Title: Pseudomonas aeruginosa rbsR (Ribose operon repressor RbsR)

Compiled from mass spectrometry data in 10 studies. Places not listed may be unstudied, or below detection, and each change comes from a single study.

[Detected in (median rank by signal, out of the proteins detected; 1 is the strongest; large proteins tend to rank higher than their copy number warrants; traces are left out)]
- pellicle biofilm [rank 610 of 1800 (1 study)]
- cultured cells [rank 1200 of 3800 (7 studies, 830 to 2200)]
- cultured cells (Pseudomonas aeruginosa with Pseudomonas phage WCHPA-P1) [rank 1200 of 3400 (1 study)]
- cultured cells (Pseudomonas aeruginosa with Pseudomonas phage phiKZ) [rank 1600 of 2700 (1 study)]

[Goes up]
- carbenicillin (4 h) vs untreated 4 h control [Pseudomonas aeruginosa clinical isolate LESB58 grown in cation-adjusted Mueller-Hinton broth]: 2-fold (n=4)

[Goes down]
- nutrient-replete growth vs 48 h nitrogen starvation [Pseudomonas aeruginosa UCBPP-PA14 cells in MOPS minimal medium]: 2-fold (n=4)